Pleurotus ostreatus PLEOSDRAFT_40761 (NAD-specific glutamate dehydrogenase)

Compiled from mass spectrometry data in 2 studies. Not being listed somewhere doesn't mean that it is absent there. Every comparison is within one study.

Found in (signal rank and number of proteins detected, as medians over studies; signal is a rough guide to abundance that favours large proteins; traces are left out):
- cultured cells: rank 370 of 3500 (2 studies, 190 to 550)

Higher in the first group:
- xylose only vs glucose only as carbon source — Pleurotus ostreatus mycelium grown in submerged culture — 4.2-fold (n=2)
- 70% glucose/30% xylose vs glucose only as carbon source — Pleurotus ostreatus mycelium grown in submerged culture — 1.6-fold (n=2)
- 30% glucose/70% xylose vs glucose only as carbon source — Pleurotus ostreatus mycelium grown in submerged culture — 1.6-fold (n=2)